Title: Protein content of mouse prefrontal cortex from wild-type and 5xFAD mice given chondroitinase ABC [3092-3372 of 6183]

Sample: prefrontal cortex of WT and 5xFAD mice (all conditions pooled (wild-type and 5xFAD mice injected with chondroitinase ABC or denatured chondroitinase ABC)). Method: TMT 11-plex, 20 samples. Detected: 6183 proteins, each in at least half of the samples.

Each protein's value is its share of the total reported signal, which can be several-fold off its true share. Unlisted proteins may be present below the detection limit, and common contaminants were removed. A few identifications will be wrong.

Rank	Gene	Name	Abundance (ppm)	Detected in
3092	Gpt	Alanine aminotransferase 1	73	20/20
3093	Dpy19l1	Protein C-mannosyl-transferase DPY19L1	73	20/20
3094	Cntnap5a	Contactin-associated protein like 5-1	73	20/20
3095	Ubqln1	Ubiquilin-1	73	20/20
3096	Nudt2	Bis(5'-nucleosyl)-tetraphosphatase [asymmetrical]	73	20/20
3097	Fubp3	Far upstream element (FUSE)-binding protein 3	73	20/20
3098	Timm29	Mitochondrial import inner membrane translocase subunit Tim29	73	20/20
3099	Armcx3	Armadillo repeat-containing X-linked protein 3	73	20/20
3100	Pgm5	Phosphoglucomutase-like protein 5	72	20/20
3101	Slc38a2	Sodium-coupled neutral amino acid symporter 2	72	20/20
3102	Sgtb	Small glutamine-rich tetratricopeptide repeat-containing protein beta	72	20/20
3103	Srsf5	Serine/arginine-rich splicing factor 5	72	20/20
3104	Uqcc1	Ubiquinol-cytochrome c reductase complex assembly factor 1	72	20/20
3105	Rab8a	Uncharacterized protein	72	20/20
3106	Mapk8	Mitogen-activated protein kinase 8	72	20/20
3107	Umps	OMPdecase	72	20/20
3108	Fxr1	RNA-binding protein FXR1	72	20/20
3109	Mboat7	Membrane-bound acylglycerophosphatidylinositol O-acyltransferase MBOAT7	72	20/20
3110	Ccdc22	Coiled-coil domain-containing protein 22	72	20/20
3111	Ncoa7	Nuclear receptor coactivator 7	72	20/20
3112	Amt	Aminomethyltransferase, mitochondrial	72	20/20
3113	Nptx2	Neuronal pentraxin-2	72	20/20
3114	Gc	Vitamin D-binding protein	72	20/20
3115	Stim2	Stromal interaction molecule 2	72	20/20
3116	Lamp2	Uncharacterized protein	72	20/20
3117	Wdr77	Methylosome protein WDR77	72	20/20
3118	Tbca	Tubulin-specific chaperone A	72	20/20
3119	Mvk	Mevalonate kinase	71	20/20
3120	Hdgfl2	Hepatoma-derived growth factor-related protein 2	71	20/20
3121	Aktip	Aktip protein	71	20/20
3122	Gap43	Neuromodulin	71	20/20
3123	Pdlim1	Uncharacterized protein	71	20/20
3124	Spock1	Testican-1	71	20/20
3125	Wdr41	WD repeat-containing protein 41	71	20/20
3126	Gigyf2	GRB10-interacting GYF protein 2	71	20/20
3127	Atpif1	ATP synthase F1 subunit epsilon	71	20/20
3128	Dnal1	Dynein axonemal light chain 1	71	20/20
3129	Olfm2	Noelin-2	71	20/20
3130	Skic3	Superkiller complex protein 3	71	20/20
3131	Txn2	Thioredoxin, mitochondrial	71	20/20
3132	Arl8a	ADP-ribosylation factor-like protein 8A	71	20/20
3133	Cdk16	Protein kinase domain-containing protein	71	20/20
3134	Borcs5	BLOC-1-related complex subunit 5	71	20/20
3135	Rlbp1	Retinaldehyde-binding protein 1	71	20/20
3136	Isca1	Iron-sulfur cluster assembly 1 homolog, mitochondrial	70	20/20
3137	Wbp11	Uncharacterized protein	70	20/20
3138	Fkbp15	Peptidylprolyl isomerase	70	20/20
3139	Rab2a	Ras-related protein Rab-2A	70	20/20
3140	Dtymk	Thymidylate kinase	70	20/20
3141	Cmip	4933407C03Rik protein	70	20/20
3142	Rhot2	Mitochondrial Rho GTPase 2	70	20/20
3143	Bace1	Beta-secretase 1	70	20/20
3144	C1qc	Complement C1q subcomponent subunit C	70	20/20
3145	Emd	Emerin	70	20/20
3146	Plbd2	Putative phospholipase B-like 2	70	20/20
3147	Chmp6	Chromatin modifying protein 6	70	20/20
3148	Edil3	EGF-like repeat and discoidin I-like domain-containing protein 3	70	20/20
3149	Luc7l2	Uncharacterized protein	70	20/20
3150	Apod	Apolipoprotein D	70	20/20
3151	Ccdc127	Coiled-coil domain-containing protein 127	70	20/20
3152	Acot2	Acyl-coenzyme A thioesterase 2, mitochondrial	70	20/20
3153	Dnm1l	Dynamin-1-like protein	70	20/20
3154	Gng4	Guanine nucleotide-binding protein G(I)/G(S)/G(O) subunit gamma-4	70	20/20
3155	Map4k2	Mitogen-activated protein kinase kinase kinase kinase 2	70	20/20
3156	Unc5a	Netrin receptor UNC5A	70	20/20
3157	Hsd17b11	Estradiol 17-beta-dehydrogenase 11	70	20/20
3158	Smarcb1	SWI/SNF-related matrix-associated actin-dependent regulator of chromatin subfamily B member 1	70	20/20
3159	Abhd14b	Putative protein-lysine deacylase ABHD14B	70	20/20
3160	Nr3c1	Glucocorticoid receptor	70	20/20
3161	Ado	2-aminoethanethiol dioxygenase	70	20/20
3162	Sh3bp1	SH3 domain-binding protein 1	70	20/20
3163	Bcap29	B-cell receptor-associated protein 29	70	20/20
3164	Slitrk5	SLIT and NTRK-like protein 5	70	20/20
3165	Serpini1	Neuroserpin	70	20/20
3166	Ufm1	Ubiquitin-fold modifier 1	69	20/20
3167	Tsc22d1	TSC22 domain family protein 1	69	20/20
3168	Snrpn	Small nuclear ribonucleoprotein-associated protein	69	10/20
3169	Cfap36	Cilia- and flagella-associated protein 36	69	20/20
3170	Gprin3	G protein-regulated inducer of neurite outgrowth 3	69	20/20
3171	Ppp1r14a	Protein phosphatase 1 regulatory subunit 14A	69	20/20
3172	Cox7c	Cytochrome c oxidase subunit 7C, mitochondrial	69	20/20
3173	Mvb12b	Multivesicular body subunit 12B	69	20/20
3174	Rp2	Protein XRP2	69	20/20
3175	Cntnap4	Uncharacterized protein	69	20/20
3176	Mrs2	Magnesium transporter MRS2 homolog, mitochondrial	69	20/20
3177	Amigo1	Amphoterin-induced protein 1	69	20/20
3178	Zdhhc17	Palmitoyltransferase ZDHHC17	69	20/20
3179	Ehd2	EH domain-containing protein 2	69	20/20
3180	Hhatl	Protein-cysteine N-palmitoyltransferase HHAT-like protein	69	20/20
3181	Cryzl2	Quinone oxidoreductase-like protein 2	69	20/20
3182	Uqcr10	Complex III subunit 9	69	20/20
3183	Svop	Synaptic vesicle 2-related protein	69	20/20
3184	Ptpn6	Tyrosine-protein phosphatase non-receptor type 6	69	20/20
3185	Entpd1	Uncharacterized protein	69	20/20
3186	Sez6	MKIAA4158 protein	69	20/20
3187	Smad4	Mothers against decapentaplegic homolog	68	20/20
3188	Ptrhd1	Putative peptidyl-tRNA hydrolase PTRHD1	68	20/20
3189	Cnnm3	Metal transporter CNNM3	68	20/20
3190	Ufc1	Ubiquitin-fold modifier-conjugating enzyme 1	68	20/20
3191	Cog5	Conserved oligomeric Golgi complex subunit 5	68	20/20
3192	Erlec1	Endoplasmic reticulum lectin 1	68	20/20
3193	Czib	CXXC motif containing zinc binding protein	68	20/20
3194	Ptprk	Receptor-type tyrosine-protein phosphatase kappa	68	20/20
3195	Atg4b	Cysteine protease	68	20/20
3196	Vps37b	Vacuolar protein sorting-associated protein 37B	68	20/20
3197	Nadk2	NAD kinase 2, mitochondrial	68	20/20
3198	Stmn3	Stathmin-3	68	20/20
3199	Acap3	ArfGAP with coiled-coil, ankyrin repeat and PH domains 3	68	20/20
3200	Hook1	Protein Hook homolog 1	68	20/20
3201	Ppfia4	Liprin-alpha 4	68	20/20
3202	Mrps23	Small ribosomal subunit protein mS23	68	20/20
3203	Tigar	9630033F20Rik protein	68	20/20
3204	Hscb	Iron-sulfur cluster co-chaperone protein HscB	68	20/20
3205	Atp2b2	Calcium-transporting ATPase	68	20/20
3206	H1f3	H15 domain-containing protein	68	20/20
3207	Atp8a2	Phospholipid-transporting ATPase IB	68	20/20
3208	Plg	Plasminogen	68	20/20
3209	Pygl	Glycogen phosphorylase, liver form	68	20/20
3210	Stxbp6	Syntaxin-binding protein 6	68	20/20
3211	Col1a2	Fibrillar collagen NC1 domain-containing protein	68	20/20
3212	Bzw2	eIF5-mimic protein 1	68	20/20
3213	Rab8b	Ras-related protein Rab-8B	68	20/20
3214	Tm9sf4	Transmembrane 9 superfamily member 4	68	20/20
3215	Upf3b	UPF3 regulator of nonsense transcripts homolog B (yeast)	67	20/20
3216	Rnf20	E3 ubiquitin-protein ligase BRE1A	67	20/20
3217	Tm9sf3	Transmembrane 9 superfamily member 3	67	20/20
3218	Taco1	Translational activator of cytochrome c oxidase 1	67	20/20
3219	Snrpa	U1 small nuclear ribonucleoprotein A	67	20/20
3220	Pnn	Pinin	67	20/20
3221	Prr36	Proline-rich 36	67	20/20
3222	Pfdn1	Prefoldin 1	67	20/20
3223	Adrm1	Proteasomal ubiquitin receptor ADRM1	67	20/20
3224	Fhip2a	FHF complex subunit HOOK interacting protein 2A	67	20/20
3225	Morf4l1	MRG domain-containing protein	67	20/20
3226	Mrps6	Small ribosomal subunit protein bS6m	67	20/20
3227	Pikfyve	1-phosphatidylinositol-3-phosphate 5-kinase	67	20/20
3228	U2af1	U2 small nuclear ribonucleoprotein auxiliary factor (U2AF) 1	67	20/20
3229	Ddx21	RNA helicase	67	20/20
3230	Tmx1	Thioredoxin-related transmembrane protein 1	67	20/20
3231	Cntfr	Uncharacterized protein	67	20/20
3232	BC085271	cDNA sequence BC085271	67	10/20
3233	Mia2	Melanoma inhibitory activity protein 2	67	20/20
3234	Dctn5	Uncharacterized protein	67	20/20
3235	Kcnj4	Inward rectifier potassium channel 3	67	20/20
3236	Cntn3	Contactin-3	67	20/20
3237	Tra2a	Transformer-2 protein homolog alpha	67	20/20
3238	Snx15	Sorting nexin-15	67	20/20
3239	Lman2	Vesicular integral-membrane protein VIP36	66	20/20
3240	Flrt2	Fibronectin type-III domain-containing protein	66	20/20
3241	Dcaf7	Uncharacterized protein	66	20/20
3242	Lgals3bp	Galectin-3-binding protein	66	20/20
3243	Ecsit	Evolutionarily conserved signaling intermediate in Toll pathway, mitochondrial	66	20/20
3244	Erbb4	Receptor tyrosine-protein kinase erbB-4	66	20/20
3245	Trim33	E3 ubiquitin-protein ligase TRIM33	66	20/20
3246	Mpc1	Mitochondrial pyruvate carrier 1	66	20/20
3247	Gabrb3	Gamma-aminobutyric acid receptor subunit beta-3	66	20/20
3248	Abca7	ATP-binding cassette sub-family A member 7	66	20/20
3249	Lyplal1	Lysophospholipase-like protein 1	66	20/20
3250	Nudcd2	NudC domain-containing protein 2	66	20/20
3251	Rtn4ip1	Reticulon-4-interacting protein 1, mitochondrial	66	20/20
3252	Tbr1	T-box brain protein 1	66	20/20
3253	Hspa8	Uncharacterized protein	66	20/20
3254	Csnk1d	Protein kinase domain-containing protein	66	20/20
3255	Phaf1	Phagosome assembly factor 1	66	20/20
3256	Cavin1	Caveolae-associated protein 1	66	20/20
3257	Dhodh	Dihydroorotate dehydrogenase (quinone), mitochondrial	66	20/20
3258	Lrsam1	E3 ubiquitin-protein ligase LRSAM1	66	20/20
3259	Ube4a	Ube4a protein	66	20/20
3260	Jakmip3	Janus kinase and microtubule-interacting protein 3	66	20/20
3261	Amacr	Alpha-methylacyl-CoA racemase	66	20/20
3262	Ogfrl1	Opioid growth factor receptor-like protein 1	66	20/20
3263	Xrn1	5'-3' exoribonuclease 1	66	20/20
3264	Maip1	m-AAA protease-interacting protein 1, mitochondrial	65	20/20
3265	Ripor1	Rho family-interacting cell polarization regulator 1	65	20/20
3266	Slc2a1	Solute carrier family 2, facilitated glucose transporter member 1	65	20/20
3267	Ncoa5	Nuclear receptor coactivator 5	65	20/20
3268	Ankrd29	Ankyrin repeat domain 29	65	20/20
3269	H1f5	Hist1h1b protein	65	20/20
3270	Dennd4b	Dennd4b protein	65	20/20
3271	Mt1	Metallothionein-1	65	20/20
3272	Ntrk2	BDNF/NT-3 growth factors receptor	65	20/20
3273	Mek4b	MEK4b	65	20/20
3274	Ndufaf5	Arginine-hydroxylase NDUFAF5, mitochondrial	65	20/20
3275	Rpl38	Large ribosomal subunit protein eL38	65	20/20
3276	Coq8a	Atypical kinase COQ8A, mitochondrial	65	20/20
3277	Ptp4a1	Protein tyrosine phosphatase type IVA 1	65	20/20
3278	Ifit1	Antiviral innate immune response effector IFIT1	65	20/20
3279	Fads1	Acyl-CoA (8-3)-desaturase	65	20/20
3280	Pcbp3	Poly(rC)-binding protein 3	65	20/20
3281	Mfge8	Lactadherin	65	20/20
3282	Rbm8a	RNA-binding protein 8A	65	20/20
3283	Spg20	Spastic paraplegia 20, spartin (Troyer syndrome) homolog (human)	65	20/20
3284	Dhrs7	Dehydrogenase/reductase SDR family member 7	65	20/20
3285	Mff	Mitochondrial fission factor	65	20/20
3286	Pik3cb	Phosphatidylinositol 4,5-bisphosphate 3-kinase catalytic subunit beta isoform	65	20/20
3287	Rab3ip	Rab-3A-interacting protein	65	20/20
3288	Glcci1	Glucocorticoid-induced transcript 1 protein	65	20/20
3289	Cyb5a	Cytochrome b5	65	20/20
3290	Dnajc19	Mitochondrial import inner membrane translocase subunit TIM14	65	20/20
3291	Stx16	Syntaxin-16	65	20/20
3292	Dop1b	Protein DOP1B	65	20/20
3293	Nmral1	NmrA-like family domain-containing protein 1	65	20/20
3294	Tpmt	Thiopurine S-methyltransferase	65	20/20
3295	Prkag2	Uncharacterized protein	65	20/20
3296	Chd5	DNA helicase	65	20/20
3297	Prp4k	Serine/threonine-protein kinase PRP4 homolog	65	20/20
3298	Clic1	Chloride intracellular channel protein	64	20/20
3299	Gipc1	PDZ domain-containing protein GIPC1	64	20/20
3300	Ppil1	Peptidyl-prolyl cis-trans isomerase	64	20/20
3301	Cd99l2	CD99 antigen-like protein 2	64	20/20
3302	Pak3	Serine/threonine-protein kinase PAK 3	64	20/20
3303	Fbxo22	F-box only protein 22	64	20/20
3304	Tpm2	Tpm2 protein	64	20/20
3305	Gabra4	Gamma-aminobutyric acid receptor subunit alpha-4	64	20/20
3306	Vasp	Vasodilator-stimulated phosphoprotein	64	20/20
3307	Mvp	Major vault protein	64	20/20
3308	Ttbk1	Tau-tubulin kinase 1	64	20/20
3309	Mogs	Mannosyl-oligosaccharide glucosidase	64	20/20
3310	Emc10	ER membrane protein complex subunit 10	64	20/20
3311	Cope	Coatomer subunit epsilon	64	20/20
3312	Ssr4	Signal sequence receptor subunit delta	64	20/20
3313	Slc25a24	Mitochondrial adenyl nucleotide antiporter SLC25A24	64	20/20
3314	Abca2	ATP-binding cassette sub-family A member 2	64	20/20
3315	Dglucy	D-glutamate cyclase, mitochondrial	64	20/20
3316	Cdk5rap3	CDK5 regulatory subunit-associated protein 3	64	20/20
3317	Ptpre	Receptor-type tyrosine-protein phosphatase	64	20/20
3318	Purg	Purine-rich element-binding protein gamma	64	20/20
3319	Cpne9	Uncharacterized protein	64	20/20
3320	Tmem121b	Transmembrane protein 121B	64	20/20
3321	Tgfbrap1	Transforming growth factor-beta receptor-associated protein 1	64	20/20
3322	Usp31	Ubiquitin-specific peptidase 31	64	20/20
3323	Nherf2	Na(+)/H(+) exchange regulatory cofactor NHE-RF2	64	20/20
3324	Prcp	Lysosomal Pro-X carboxypeptidase	64	20/20
3325	Ptp4a2	Protein tyrosine phosphatase type IVA 2	63	20/20
3326	Kras	Uncharacterized protein	63	20/20
3327	Kng1	Kininogen-1	63	20/20
3328	Cnot10	CCR4-NOT transcription complex subunit 10	63	20/20
3329	Frmd4a	FERM domain-containing protein 4A	63	20/20
3330	Gys1	Glycogen [starch] synthase, muscle	63	20/20
3331	Q3UWH9	Peptidyl-prolyl cis-trans isomerase	63	20/20
3332	Dvl1	Segment polarity protein dishevelled homolog DVL-1	63	20/20
3333	COX1	Cytochrome c oxidase subunit 1	63	20/20
3334	Car10	Carbonic anhydrase-related protein 10	63	20/20
3335	Mios	GATOR2 complex protein MIOS	63	20/20
3336	Mindy2	Ubiquitin carboxyl-terminal hydrolase MINDY-2	63	20/20
3337	Igf1r	Tyrosine-protein kinase receptor	63	20/20
3338	Dhx36	ATP-dependent DNA/RNA helicase DHX36	63	20/20
3339	Prpf40a	Pre-mRNA-processing factor 40 homolog A	63	20/20
3340	Nudt9	ADP-ribose pyrophosphatase, mitochondrial	63	20/20
3341	Depdc5	GATOR1 complex protein DEPDC5	63	20/20
3342	Aldh3b1	Aldehyde dehydrogenase	63	20/20
3343	Stat5b	Signal transducer and activator of transcription 5B	63	20/20
3344	Grik2	Glutamate receptor ionotropic, kainate 2	63	20/20
3345	Clip3	CAP-Gly domain-containing linker protein 3	63	20/20
3346	Crbn	Protein cereblon	63	20/20
3347	Ubqln4	Ubiquilin-4	63	20/20
3348	Hsd17b7	3-keto-steroid reductase/17-beta-hydroxysteroid dehydrogenase 7	63	20/20
3349	Fdxr	Ferredoxin--NADP(+) reductase	63	20/20
3350	Grk3	G protein-coupled receptor kinase 3	63	20/20
3351	Dkk3	Dickkopf-related protein 3	63	20/20
3352	Abhd11	sn-1-specific diacylglycerol lipase ABHD11	62	20/20
3353	Ube2j1	UBC core domain-containing protein	62	20/20
3354	Dpm1	Dolichol-phosphate mannosyltransferase subunit 1	62	20/20
3355	Myo1c	Unconventional myosin-Ic	62	20/20
3356	Nup88	Uncharacterized protein	62	20/20
3357	Wdr45	WD repeat domain phosphoinositide-interacting protein 4	62	20/20
3358	Uvrag	C2 domain-containing protein	62	20/20
3359	Sez6l	Seizure 6-like protein	62	20/20
3360	Mycbp	c-Myc-binding protein	62	20/20
3361	Rnf141	RING finger protein 141	62	20/20
3362	Map2k7	Dual specificity mitogen-activated protein kinase kinase 7	62	20/20
3363	Prrc2b	Protein PRRC2B	62	20/20
3364	Lsm14a	Protein LSM14 homolog A	62	20/20
3365	Shisa9	Protein shisa-9	62	20/20
3366	Septin8	Septin	62	20/20
3367	Lemd3	Inner nuclear membrane protein Man1	62	20/20
3368	Dhdh	Trans-1,2-dihydrobenzene-1,2-diol dehydrogenase	62	20/20
3369	Fer	Tyrosine-protein kinase Fer	62	20/20
3370	Zfand2b	AN1-type zinc finger protein 2B	62	20/20
3371	Lrrtm1	Leucine-rich repeat transmembrane neuronal protein 1	62	20/20
3372	Ddhd2	Triacylglycerol hydrolase DDHD2	62	20/20